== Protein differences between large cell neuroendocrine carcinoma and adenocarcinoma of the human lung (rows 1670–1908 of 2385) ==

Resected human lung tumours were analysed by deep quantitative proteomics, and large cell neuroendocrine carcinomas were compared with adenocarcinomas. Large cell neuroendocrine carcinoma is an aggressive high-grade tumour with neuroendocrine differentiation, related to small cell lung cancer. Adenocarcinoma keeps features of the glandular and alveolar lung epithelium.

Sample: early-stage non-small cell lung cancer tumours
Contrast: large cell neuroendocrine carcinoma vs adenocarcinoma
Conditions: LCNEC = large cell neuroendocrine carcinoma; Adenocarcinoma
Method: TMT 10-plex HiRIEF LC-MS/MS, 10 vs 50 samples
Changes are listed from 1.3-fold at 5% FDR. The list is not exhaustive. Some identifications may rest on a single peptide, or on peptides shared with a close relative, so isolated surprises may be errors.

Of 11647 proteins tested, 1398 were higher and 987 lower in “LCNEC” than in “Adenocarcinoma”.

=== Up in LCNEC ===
DNAJC18 [ENSP00000425523.1]: 1.5-fold; CKS1B [ENSP00000357421.1]: 1.5-fold; THAP7 [Q9BT49]: 1.5-fold; EME1 [Q96AY2]: 1.5-fold; POGZ [Q7Z3K3]: 1.5-fold; CMTR1 [Q8N1G2]: 1.5-fold; TET2 [Q6N021]: 1.5-fold; API5 [Q9BZZ5]: 1.5-fold; PTMS [P20962]: 1.5-fold; CCDC85C [A6NKD9]: 1.5-fold; RNF2 [Q99496]: 1.5-fold.
TBCB [Q99426]: 1.5-fold; SCD5 [Q86SK9]: 1.5-fold; BRWD1 [Q9NSI6]: 1.5-fold; PBX1 [P40424]: 1.5-fold; SLC38A2 [Q96QD8]: 1.5-fold; FOXJ3 [Q9UPW0]: 1.5-fold; SP4 [Q02446]: 1.5-fold; BAZ1A [Q9NRL2]: 1.5-fold; C5orf22 [Q49AR2]: 1.5-fold; KIF3C [ENSP00000410407.1]: 1.5-fold; MT2A [P02795]: 1.5-fold.
MEAF6 [Q9HAF1]: 1.5-fold; KLF4 [O43474]: 1.5-fold; GPS2 [ENSP00000461624.2]: 1.5-fold; NSL1 [Q96IY1]: 1.5-fold; SYNE2 [Q8WXH0]: 1.5-fold; CENPB [P07199]: 1.5-fold; OTUD3 [Q5T2D3]: 1.5-fold; POLE3 [Q9NRF9]: 1.5-fold; CDK8 [P49336]: 1.5-fold; UBE3D [Q7Z6J8]: 1.5-fold; OBI1 [Q5W0B1]: 1.5-fold.
CENPO [Q9BU64]: 1.5-fold; IQGAP3 [Q86VI3]: 1.5-fold; ZNF318 [Q5VUA4]: 1.5-fold; TBL1XR1 [Q9BZK7]: 1.4-fold; FZD2 [Q14332]: 1.4-fold; LEF1 [Q9UJU2]: 1.4-fold; RBMX2 [Q9Y388]: 1.4-fold; CBX2 [Q14781]: 1.4-fold; KNSTRN [ENSP00000476263.1]: 1.4-fold; TDP2 [O95551]: 1.4-fold; PMS1 [P54277]: 1.4-fold.
ACAT2 [Q9BWD1]: 1.4-fold; HPF1 [Q9NWY4]: 1.4-fold; BCL2L11 [O43521]: 1.4-fold; CEP76 [Q8TAP6]: 1.4-fold; PHF2 [O75151]: 1.4-fold; CDK5RAP2 [Q96SN8]: 1.4-fold; RTF1 [Q92541]: 1.4-fold; ATXN7L3 [Q14CW9]: 1.4-fold; ZMYM3 [Q14202]: 1.4-fold; ESCO1 [Q5FWF5]: 1.4-fold; TGIF1 [Q15583]: 1.4-fold.
CACNB3 [P54284]: 1.4-fold; USP48 [Q86UV5]: 1.4-fold; ZCRB1 [Q8TBF4]: 1.4-fold; MDN1 [Q9NU22]: 1.4-fold; MRTO4 [Q9UKD2]: 1.4-fold; RPRD1B [Q9NQG5]: 1.4-fold; UBTF [P17480]: 1.4-fold; ASNS [P08243]: 1.4-fold; DHX34 [Q14147]: 1.4-fold; SUPT3H [O75486]: 1.4-fold; JAG2 [Q9Y219]: 1.4-fold.
SMARCB1 [Q12824]: 1.4-fold; KIF27 [Q86VH2]: 1.4-fold; SMC1A [Q14683]: 1.4-fold; DCUN1D5 [Q9BTE7]: 1.4-fold; KAT14 [Q9H8E8]: 1.4-fold; ZFP37 [Q9Y6Q3]: 1.4-fold; TRIT1 [Q9H3H1]: 1.4-fold; RPAIN [Q86UA6]: 1.4-fold; PRELID3B [Q9Y3B1]: 1.4-fold; PXYLP1 [ENSP00000422558.1]: 1.4-fold; IRF2BP1 [Q8IU81]: 1.4-fold.
LATS1 [O95835]: 1.4-fold; STAG1 [Q8WVM7]: 1.4-fold; ZNF574 [Q6ZN55]: 1.4-fold; DENND4C [Q5VZ89]: 1.4-fold; SATB2 [Q9UPW6]: 1.4-fold; ATP2A3 [Q93084]: 1.4-fold; GPATCH11 [ENSP00000386772.2]: 1.4-fold; ZNF629 [Q9UEG4]: 1.4-fold; DROSHA [ENSP00000409335.1]: 1.4-fold; CEP85 [ENSP00000432354.1]: 1.4-fold; CTDSPL2 [Q05D32]: 1.4-fold.
PCGF5 [Q86SE9]: 1.4-fold; NSMCE3 [Q96MG7]: 1.4-fold; ZNF646 [O15015]: 1.4-fold; YEATS2 [Q9ULM3]: 1.4-fold; AFF4 [Q9UHB7]: 1.4-fold; NCALD [P61601]: 1.4-fold; EMSY [Q7Z589]: 1.4-fold; TPGS1 [Q6ZTW0]: 1.4-fold; ENO2 [P09104]: 1.4-fold; DNAJC7 [Q99615]: 1.4-fold; RAD21 [O60216]: 1.4-fold.
PALB2 [Q86YC2]: 1.4-fold; C16orf87 [Q6PH81]: 1.4-fold; SRSF5 [Q13243]: 1.4-fold; NECTIN1 [Q15223]: 1.4-fold; SRSF11 [Q05519]: 1.4-fold; TDP1 [Q9NUW8]: 1.4-fold; TCF19 [Q9Y242]: 1.4-fold; CDC5L [Q99459]: 1.4-fold; RECQL [P46063]: 1.4-fold; FIGNL1 [Q6PIW4]: 1.4-fold; RTTN [Q86VV8]: 1.4-fold.
ZSWIM3 [Q96MP5]: 1.4-fold; GPANK1 [ENSP00000387492.1]: 1.4-fold; KANSL1 [ENSP00000461812.2]: 1.4-fold; ZBTB9 [Q96C00]: 1.4-fold; FXR1 [P51114]: 1.4-fold; PCDHB2 [Q9Y5E7]: 1.4-fold; XXYLT1 [Q8NBI6]: 1.4-fold; CCDC88C [Q9P219]: 1.4-fold; MGME1 [Q9BQP7]: 1.4-fold.

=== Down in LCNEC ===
PLD2 (Phospholipase D2) [O14939]: 1.3-fold; TPCN2 (two pore segment channel 2) [ENSP00000445551.1]: 1.3-fold; AKAP13 (A-kinase anchor protein 13) [Q12802]: 1.3-fold; PPM1M (Protein phosphatase 1M) [Q96MI6]: 1.3-fold; IER3IP1 (immediate early response 3 interacting protein 1) [ENSP00000491049.1]: 1.3-fold; TANGO2 (Transport and Golgi organization protein 2 homolog) [Q6ICL3]: 1.3-fold; PLCD3 (1-phosphatidylinositol 4,5-bisphosphate phosphodiesterase delta-3) [Q8N3E9]: 1.3-fold; SCP2 (Sterol carrier protein 2) [P22307]: 1.3-fold; F13A1 (Coagulation factor XIII A chain) [P00488]: 1.3-fold; FERMT1 (Fermitin family homolog 1) [Q9BQL6]: 1.3-fold; SYPL1 (Synaptophysin-like protein 1) [Q16563]: 1.3-fold; DECR1 (2,4-dienoyl-CoA reductase [(3E)-enoyl-CoA-producing], mitochondrial) [Q16698]: 1.3-fold; PTPRK (Receptor-type tyrosine-protein phosphatase kappa) [Q15262]: 1.3-fold; MAP4 (Microtubule-associated protein 4) [P27816]: 1.3-fold; MCTP2 (Multiple C2 and transmembrane domain-containing protein 2) [Q6DN12]: 1.3-fold; FAM83H (Protein FAM83H) [Q6ZRV2]: 1.3-fold; PARD6B (Partitioning defective 6 homolog beta) [Q9BYG5]: 1.3-fold; COX18 (Cytochrome c oxidase assembly protein COX18, mitochondrial) [Q8N8Q8]: 1.3-fold; IGHG2 (Immunoglobulin heavy constant gamma 2) [P01859]: 1.3-fold; COL17A1 (Collagen alpha-1(XVII) chain) [Q9UMD9]: 1.3-fold; IL1RAP (Interleukin-1 receptor accessory protein) [Q9NPH3]: 1.3-fold; SNX8 (Sorting nexin-8) [Q9Y5X2]: 1.3-fold; SSSCA1 (Sjogren syndrome/scleroderma autoantigen 1) [ENSP00000435432.1]: 1.3-fold; MTARC2 (Mitochondrial amidoxime reducing component 2) [Q969Z3]: 1.3-fold; TVP23C-CDRT4 (TVP23C-CDRT4 readthrough) [ENSP00000429865.1]: 1.3-fold; RUNX2 (Runt-related transcription factor 2) [Q13950]: 1.3-fold; GLRX (Glutaredoxin-1) [P35754]: 1.3-fold; FCSK (L-fucose kinase) [Q8N0W3]: 1.3-fold; FOLR2 (Folate receptor beta) [P14207]: 1.3-fold; SLC67A1 (Solute carrier family 67 member A1) [Q96BI1]: 1.3-fold.
CRYBG1 (Beta/gamma crystallin domain-containing protein 1) [Q9Y4K1]: 1.3-fold; EFEMP1 (EGF-containing fibulin-like extracellular matrix protein 1) [Q12805]: 1.3-fold; USP53 (ubiquitin specific peptidase 53) [ENSP00000274030.5]: 1.3-fold; PKP3 (Plakophilin-3) [Q9Y446]: 1.3-fold; LST1 (Leukocyte-specific transcript 1 protein) [O00453]: 1.3-fold; SSFA2 (sperm specific antigen 2) [ENSP00000387319.1]: 1.3-fold; RINL (Ras and Rab interactor-like protein) [Q6ZS11]: 1.3-fold; PARP3 (Protein mono-ADP-ribosyltransferase PARP3) [Q9Y6F1]: 1.3-fold; TBX2 (T-box transcription factor TBX2) [Q13207]: 1.3-fold; CYB5R1 (NADH-cytochrome b5 reductase 1) [Q9UHQ9]: 1.3-fold; GAPT (Protein GAPT) [Q8N292]: 1.3-fold; ATP2B4 (Plasma membrane calcium-transporting ATPase 4) [P23634]: 1.3-fold; DENND10 (DENN domain-containing protein 10) [Q8TCE6]: 1.3-fold; C3AR1 (C3a anaphylatoxin chemotactic receptor) [Q16581]: 1.3-fold; UNC5C (unc-5 netrin receptor C) [ENSP00000483905.1]: 1.3-fold; TPK1 (Thiamine pyrophosphokinase 1) [Q9H3S4]: 1.3-fold; AOC3 (Amine oxidase [copper-containing] 3) [Q16853]: 1.3-fold; SLC2A10 (Solute carrier family 2, facilitated glucose transporter member 10) [O95528]: 1.3-fold; ADK (adenosine kinase) [ENSP00000286621.2]: 1.3-fold; LRP1 (Prolow-density lipoprotein receptor-related protein 1) [Q07954]: 1.3-fold; FAM241A (Uncharacterized protein FAM241A) [Q8N8J7]: 1.3-fold; DAB2 (Disabled homolog 2) [P98082]: 1.3-fold; RNASEL (2-5A-dependent ribonuclease) [Q05823]: 1.3-fold; STIM1 (Stromal interaction molecule 1) [Q13586]: 1.3-fold; SNX13 (Sorting nexin-13) [Q9Y5W8]: 1.3-fold; SHROOM1 (Protein Shroom1) [Q2M3G4]: 1.3-fold; ABCB6 (ATP-binding cassette sub-family B member 6) [Q9NP58]: 1.3-fold; NHERF2 (Na(+)/H(+) exchange regulatory cofactor NHE-RF2) [Q15599]: 1.3-fold; NUDT6 (Nucleoside diphosphate-linked moiety X motif 6) [P53370]: 1.3-fold; BNC2 (Zinc finger protein basonuclin-2) [Q6ZN30]: 1.3-fold.
ISCA2 (Iron-sulfur cluster assembly 2 homolog, mitochondrial) [Q86U28]: 1.3-fold; SELENOM (selenoprotein M) [ENSP00000480176.1]: 1.3-fold; SEMA3C (Semaphorin-3C) [Q99985]: 1.3-fold; IGHV3-64D (Immunoglobulin heavy variable 3-64D) [A0A0J9YX35]: 1.3-fold; FAM20A (Pseudokinase FAM20A) [Q96MK3]: 1.3-fold; BLVRA (Biliverdin reductase A) [P53004]: 1.3-fold; RGS14 (regulator of G protein signaling 14) [ENSP00000422329.1]: 1.3-fold; PIP4P2 (phosphatidylinositol-4,5-bisphosphate 4-phosphatase 2) [ENSP00000429280.1]: 1.3-fold; OAS2 (2'-5'-oligoadenylate synthase 2) [P29728]: 1.3-fold; RGS19 (Regulator of G-protein signaling 19) [P49795]: 1.3-fold; AGRN (Agrin) [O00468]: 1.3-fold; SDCCAG8 (Serologically defined colon cancer antigen 8) [Q86SQ7]: 1.3-fold; PLSCR3 (Phospholipid scramblase 3) [Q9NRY6]: 1.3-fold; AXL (Tyrosine-protein kinase receptor UFO) [P30530]: 1.3-fold; KIAA0040 (Uncharacterized protein KIAA0040) [Q15053]: 1.3-fold; NUCB1 (Nucleobindin-1) [Q02818]: 1.3-fold; FGD5 (FYVE, RhoGEF and PH domain-containing protein 5) [Q6ZNL6]: 1.3-fold; POR (NADPH--cytochrome P450 reductase) [P16435]: 1.3-fold; RNF145 (RING finger protein 145) [Q96MT1]: 1.3-fold; JTB (Protein JTB) [O76095]: 1.3-fold; TTC38 (Tetratricopeptide repeat protein 38) [Q5R3I4]: 1.3-fold; KBTBD11 (Kelch repeat and BTB domain-containing protein 11) [O94819]: 1.3-fold; RTKN (Rhotekin) [Q9BST9]: 1.3-fold; LATS2 (Serine/threonine-protein kinase LATS2) [Q9NRM7]: 1.3-fold; AGPAT2 (1-acyl-sn-glycerol-3-phosphate acyltransferase beta) [O15120]: 1.3-fold; ATP9A (Probable phospholipid-transporting ATPase IIA) [O75110]: 1.3-fold; IQGAP1 (Ras GTPase-activating-like protein IQGAP1) [P46940]: 1.3-fold; FCGR2A (Low affinity immunoglobulin gamma Fc region receptor II-a) [P12318]: 1.3-fold; AATK (apoptosis associated tyrosine kinase) [ENSP00000398796.1]: 1.3-fold; PARD3B (Partitioning defective 3 homolog B) [Q8TEW8]: 1.3-fold.
DBNL (Drebrin-like protein) [Q9UJU6]: 1.3-fold; NDRG2 (Protein NDRG2) [Q9UN36]: 1.3-fold; RNPEP (Aminopeptidase B) [Q9H4A4]: 1.3-fold; BLVRB (Flavin reductase (NADPH)) [P30043]: 1.3-fold; ITGA9 (Integrin alpha-9) [Q13797]: 1.3-fold; IARS2 (Isoleucine--tRNA ligase, mitochondrial) [Q9NSE4]: 1.3-fold; TNKS1BP1 (182 kDa tankyrase-1-binding protein) [Q9C0C2]: 1.3-fold; FAF2 (FAS-associated factor 2) [Q96CS3]: 1.3-fold; ADCY7 (Adenylate cyclase type 7) [P51828]: 1.3-fold; RAP2C (Ras-related protein Rap-2c) [Q9Y3L5]: 1.3-fold; SLC2A9 (Solute carrier family 2, facilitated glucose transporter member 9) [Q9NRM0]: 1.3-fold; LACTB2 (Endoribonuclease LACTB2) [Q53H82]: 1.3-fold; NOTCH2 (Neurogenic locus notch homolog protein 2) [Q04721]: 1.3-fold; REEP5 (Receptor expression-enhancing protein 5) [Q00765]: 1.3-fold; PLSCR4 (Phospholipid scramblase 4) [Q9NRQ2]: 1.3-fold; INSIG2 (Insulin-induced gene 2 protein) [Q9Y5U4]: 1.3-fold; SLC35F5 (solute carrier family 35 member F5) [ENSP00000386991.1]: 1.3-fold; SP100 (Nuclear autoantigen Sp-100) [P23497]: 1.3-fold; PITPNM1 (Membrane-associated phosphatidylinositol transfer protein 1) [O00562]: 1.3-fold; FBXO17 (F-box only protein 17) [Q96EF6]: 1.3-fold; ITIH5 (inter-alpha-trypsin inhibitor heavy chain family member 5) [ENSP00000380333.3]: 1.3-fold; IAH1 (Isoamyl acetate-hydrolyzing esterase 1 homolog) [Q2TAA2]: 1.3-fold; MANBA (mannosidase beta) [ENSP00000226578.4]: 1.3-fold; PGGHG (Protein-glucosylgalactosylhydroxylysine glucosidase) [Q32M88]: 1.3-fold; VCL (Vinculin) [P18206]: 1.3-fold; RNASE4 (Ribonuclease 4) [P34096]: 1.3-fold; SEC23IP (SEC23-interacting protein) [Q9Y6Y8]: 1.3-fold; TACC2 (transforming acidic coiled-coil containing protein 2) [ENSP00000427618.1]: 1.3-fold; MPV17 (MPV17, mitochondrial inner membrane protein) [ENSP00000383955.1]: 1.3-fold; EFR3A (Protein EFR3 homolog A) [Q14156]: 1.3-fold.